## Map3k7 – Mitogen-activated protein kinase kinase kinase 7 in Mus musculus

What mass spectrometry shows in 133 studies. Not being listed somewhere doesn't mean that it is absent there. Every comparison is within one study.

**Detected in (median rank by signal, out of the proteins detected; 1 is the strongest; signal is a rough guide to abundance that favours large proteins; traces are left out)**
* cancer-associated fibroblasts — #1100 of 5500 (1 study)
* γδT17 cells — #1500 of 6100 (1 study)
* MH22a cells — #2000 of 6300 (1 study)
* reticulocytes — #1300 of 1900 (1 study)
* neural progenitor cells — #2300 of 6300 (1 study)
* primary neurons — #2800 of 9200 (1 study)
* embryo head — #2800 of 7400 (1 study)
* B16-F10 cells — #2800 of 7400 (1 study)
* bone marrow inflammatory monocytes — #2700 of 6700 (1 study)
* posterior presomitic mesoderm — #2900 of 7400 (1 study)
* MEF cells — #2400 of 5100 (1 study)
* bone marrow-derived macrophages — #3100 of 7800 (3 studies, 2900 to 4900)
* activated CD4+ T cells — #2300 of 4400 (1 study)
* anterior presomitic mesoderm — #3100 of 7500 (1 study)
* spermatocytes — #3100 of 7000 (1 study)
* pancreatic epithelial cells — #2700 of 5400 (1 study)
* cortical neurons — #2900 of 6200 (4 studies, 2600 to 4600)
* somites — #3200 of 7500 (1 study)
* hippocampus — #2600 of 4900 (4 studies, 1600 to 3500)
* Th17 cells — #2900 of 6000 (1 study)
* lung fibroblasts — #3200 of 7100 (1 study)
* immortalized bone marrow-derived macrophages — #2600 of 4400 (1 study)
* blood progenitor cells — #3600 of 8300 (1 study)
* spleen — #3900 of 8600 (3 studies, 1600 to 5900)
* T-cell blasts — #2700 of 4100 (1 study)
* podocytes — #3600 of 7400 (1 study)
* prefrontal cortex — #3400 of 6400 (1 study)
* retina — #3700 of 7300 (1 study)
* embryonic fibroblasts — #3600 of 6900 (12 studies, middle half 3400 to 4200)
* heart — #3100 of 4900 (1 study)
* cortical neurons (Mus musculus with West Nile virus) — #3100 of 4800 (1 study)
* testis — #4200 of 8900 (2 studies, 3300 to 5000)
* NIH-3T3 cells — #3700 of 6800 (3 studies, 2000 to 4100)
* glomeruli — #4400 of 9700 (1 study)
* T cells — #3700 of 6800 (2 studies, 3000 to 4300)
* thalamus — #4200 of 8800 (1 study)
* gastruloids — #3400 of 5500 (1 study)
* brain — #4400 of 9400 (3 studies, 3900 to 4700)
* B16 cells — #3400 of 5600 (1 study)
* natural killer cells — #3200 of 4600 (1 study)
* CD8+ T cells — #4000 of 7400 (6 studies, 3500 to 4600)
* head — #3600 of 5800 (1 study)
* Th2 cells — #4000 of 7200 (2 studies)
* LLC cells — #3500 of 5500 (1 study)
* fibroblasts — #4300 of 7900 (1 study)
* IMG microglial cells — #4300 of 7700 (2 studies, 4000 to 4500)
* MutuDC cells — #3900 of 6400 (1 study)
* ML-1 cells — #4100 of 7000 (1 study)
* spermatogonia — #4200 of 7300 (1 study)
* cerebral cortex — #4100 of 6800 (3 studies, 4100 to 4600)
* skin fibroblasts — #3700 of 5400 (1 study)
* lung tumor — #3700 of 5500 (1 study)
* striatum — #4500 of 7800 (3 studies, 3400 to 5400)
* bEnd.3 cells — #3800 of 5600 (1 study)
* embryo — #3800 of 5700 (1 study)
* hippocampal neurons — #4500 of 8000 (1 study)
* hematopoietic progenitor cells — #4100 of 6600 (1 study)
* C2C12 cells — #4400 of 7200 (1 study)
* embryonic stem cells — #4200 of 6600 (6 studies, 3500 to 4800)
* microglia — #4200 of 6700 (2 studies, 3400 to 5100)
* activated B cells — #4600 of 7800 (2 studies, 4200 to 4900)
* cytotoxic T cells — #4200 of 6700 (4 studies, 3700 to 4500)
* kidney — #4500 of 7400 (3 studies, 4000 to 4600)
* BV-2 cells — #4400 of 7100 (2 studies, 3900 to 5000)
* mast cells — #4300 of 6600 (1 study)
* tenocytes — #4200 of 6200 (1 study)
* colon epithelial cells — #4700 of 7700 (1 study)
* spinal cord macrophages — #4900 of 8400 (1 study)
* NSC-34 cells — #4300 of 6300 (1 study)
* muscle stem cells — #4500 of 6900 (1 study)
* pluripotent stem cells — #4600 of 7000 (1 study)
* liver — #4800 of 7400 (8 studies, middle half 4300 to 5300)
* thoracic aorta — #5000 of 7900 (1 study)
* peritoneal macrophages — #4700 of 6800 (1 study)
* pancreatic islets — #5400 of 8500 (2 studies, 5000 to 5800)
* visceral adipose tissue — #5600 of 8700 (1 study)
* subcutaneous adipose tissue — #5900 of 8700 (1 study)
* lung — #6800 of 9700 (1 study)

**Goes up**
* activated vs naive, in primary B cells from mouse lymph nodes: 1.6x (n=3)
* Pam3CSK4 priming then transfected Kdo2-lipid A vs untreated, in immortalized bone-marrow-derived macrophages from mice: 1.9x (n=3)
* valinomycin with oleic acid vs valinomycin alone, in mouse NIH-3T3 fibroblasts: quantified only in Valinomycin + oleic acid (n=3)
* Ube2h conditional knockout vs wild type, in sorted blood reticulocytes of mice: 1.4x (n=3)
* Ube2h conditional knockout (Vav1-Cre) vs wild type, in sorted blood reticulocytes of mice: 1.4x (n=3)
* Maea conditional knockout (Vav1-Cre) vs wild type, in sorted blood reticulocytes of mice: 1.4x (n=2)
* round spermatids vs late diplotene spermatocytes, in sorted male germ cells from mouse testis: 4x (n=3)

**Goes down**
* CYLD-deficient vs wild-type, day 3 of reprogramming, in mouse embryonic fibroblasts and early iPSC colonies during reprogramming with Yamanaka factors: 3.1x (n=3)
* CYLD-deficient vs wild-type, day 4 of reprogramming, in mouse embryonic fibroblasts and early iPSC colonies during reprogramming with Yamanaka factors: 2.8x (n=3)
* day 3 vs day 0 of reprogramming, CYLD-deficient, in mouse embryonic fibroblasts and early iPSC colonies during reprogramming with Yamanaka factors: 1.6x (n=3)
* Lonp1 siRNA knockdown vs non-targeting siRNA, both in Clpp knockout cells, in immortalized mouse embryonic fibroblasts: quantified only in CLPP KO (n=3)
* heterozygous Chchd10 mutant knock-in vs wild type, in heart tissue of mice: 1.3x (n=4)
* 4 weeks vs 1 week of age, in kidney of C57BL/6J mice: 2.1x (n=10)
* liver-specific Uox knockout vs control, in kidney of mice with hepatocyte-specific Uox deletion and control mice: 1.5x (n=6)
* osmotic stress (sucrose 450 mosm/L, 24 h) vs control medium, both mock transfected, in mouse embryonic fibroblast (MEF) cells: 1.5x (n=5)
* osmotic stress (sucrose 450 mosm/L, 24 h) vs control medium, both Bpgm knockdown, in mouse embryonic fibroblast (MEF) cells: 1.7x (n=5)

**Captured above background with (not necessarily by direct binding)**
* FLNc d18-21 pull-down vs FLNc d1-3 pull-down, in pull-downs with recombinant human FLNc domains from lysates of differentiated mouse C2 myotubes: quantified only in FLNc d18-21 bait (n=5)
* Myc-BirA*-TRIM9 deltaRING pull-down vs Myc-BirA* alone, in streptavidin pull-downs of biotinylated proteins from cultured mouse embryonic cortical neurons: 4.2x (n=2)
* Myc-BirA*-TRIM67 deltaRING pull-down vs Myc-BirA* alone, in streptavidin pull-downs of biotinylated proteins from cultured mouse embryonic cortical neurons: 3.3x (n=2)
* BIN1 isoform 1-TurboID vs cytosolic TurboID proximity labeling, in streptavidin pull-downs of TurboID-biotinylated proteins from hippocampus-cortex of adult C57BL/6J mice expressing TurboID in neurons after 5 days of biotin in drinking water: 2.1x (n=9)
* Avi-PLEKHS1 pull-down vs untagged control pull-down, Pten wild type, in streptavidin pull-downs from prostate of mice: 2x (n=2)
* IL-17 stimulation (15 min) vs post-lysis control, TBK1/IKKε double knockout cells, in IL-17 receptor complex pull-downs from mouse ST2 cells: quantified only in DKO stimulated (n=2)

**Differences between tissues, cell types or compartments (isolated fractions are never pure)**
* TIS vs parental cell lysate, in Mus musculus T-cell blasts: 6.1x higher (n=3)

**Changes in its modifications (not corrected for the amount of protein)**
* S371 phosphorylation (O43318): 4OHT induction of cRAF-ErT2 (2 h) vs non-induced, both with DMSO, in Erk1-knockout, Erk2-null mouse embryonic stem cells expressing analogue-sensitive Erk2 Q103A and inducible cRAF-ErT2: 1.7x lower (n=3)
* S375 phosphorylation (Q62073): MEK inhibitor vs DMSO, in mouse Ba/F3 pro-B cells expressing JAK2 V617F: 6.8x higher (n=4)
* S378 phosphorylation (Q62073): Ybx1 shRNA knockdown vs non-targeting shRNA, in mouse Ba/F3 pro-B cells expressing JAK2 V617F: 1.9x higher (n=4)
* S393 phosphorylation (Q62073): 32 °C vs 37 °C, both in 350 mOsm/l medium, in quiescent primary lung fibroblasts from mice, grown to confluence in culture: 1.7x higher (n=2)
* S412 phosphorylation (Q62073): insulin stimulation vs no insulin, both untreated, in 3T3-L1 adipocytes differentiated in culture from fibroblasts: 1.7x lower (n=4)
* S412 phosphorylation (Q62073): insulin (100 nM, 10 min) vs no insulin, in control cells, in mouse 3T3-L1 adipocytes differentiated in culture: 2.6x lower (n=6)
* S412 phosphorylation (Q62073): insulin (100 nM, 10 min) vs no insulin, in TNF-treated cells, in mouse 3T3-L1 adipocytes differentiated in culture: 2x lower (n=4)
* S412 phosphorylation (Q62073): insulin (100 nM, 10 min) vs no insulin, in MPQ-treated cells, in mouse 3T3-L1 adipocytes differentiated in culture: 2.6x lower (n=4)
* S412 phosphorylation (Q62073): JAK2 V617F vs wild-type JAK2, both untreated, in mouse Ba/F3 pro-B cells expressing JAK2: 1.6x higher (n=4)
* S412 phosphorylation (Q62073): ruxolitinib and EPO vs EPO alone, wild-type JAK2, in mouse Ba/F3 pro-B cells expressing JAK2: 1.8x higher (n=4)
* S412 phosphorylation (Q62073): 72 h of epiblast-like cell induction vs untreated, in mouse embryonic stem cells (E14TG2a) differentiated towards epiblast-like cells: 1.9x lower (n=4)
* S427 phosphorylation (Q62073): insulin stimulation vs no insulin, both untreated, in 3T3-L1 adipocytes differentiated in culture from fibroblasts: 2.2x lower (n=4)
* S427 phosphorylation (Q62073): LY2090314 (100 nM, 20 min) vs DMSO, in mouse 3T3-L1 adipocytes differentiated in culture: quantified only in DMSO control (n=4)
* S427 phosphorylation (Q62073): insulin (100 nM, 10 min) vs no insulin, in control cells, in mouse 3T3-L1 adipocytes differentiated in culture: 2.2x lower (n=6)
* S427 phosphorylation (Q62073): insulin (100 nM, 10 min) vs no insulin, in TNF-treated cells, in mouse 3T3-L1 adipocytes differentiated in culture: 2.4x lower (n=4)
* S427 phosphorylation (Q62073): insulin (100 nM, 10 min) vs no insulin, in MPQ-treated cells, in mouse 3T3-L1 adipocytes differentiated in culture: 4.1x lower (n=4)
* S427 phosphorylation (Q62073): ruxolitinib and EPO vs EPO alone, wild-type JAK2, in mouse Ba/F3 pro-B cells expressing JAK2: 12x higher (n=4)
* S428 phosphorylation (Q62073): 6 h of epiblast-like cell induction vs untreated, in mouse embryonic stem cells (E14TG2a) differentiated towards epiblast-like cells: quantified only in 6 h (n=4)
* S432 phosphorylation (Q62073): insulin (100 nM, 10 min) vs no insulin, in control cells, in mouse 3T3-L1 adipocytes differentiated in culture: 2.1x lower (n=6)
* S432 phosphorylation (Q62073): insulin (100 nM, 10 min) vs no insulin, in MPQ-treated cells, in mouse 3T3-L1 adipocytes differentiated in culture: 1.7x lower (n=4)
* S432 phosphorylation (Q62073): chronic insulin vs untreated, both insulin-stimulated, in mouse 3T3-L1 adipocytes differentiated in culture: 1.7x higher (n=4)
* S432 phosphorylation (Q62073): JAK2 V617F vs wild-type JAK2, both untreated, in mouse Ba/F3 pro-B cells expressing JAK2: 19x lower (n=4)
* S432 phosphorylation (Q62073): EPO vs untreated, wild-type JAK2, in mouse Ba/F3 pro-B cells expressing JAK2: 1.7x lower (n=4)
* T417 phosphorylation (Q62073): insulin (100 nM, 10 min) vs no insulin, in control cells, in mouse 3T3-L1 adipocytes differentiated in culture: 2.1x lower (n=6)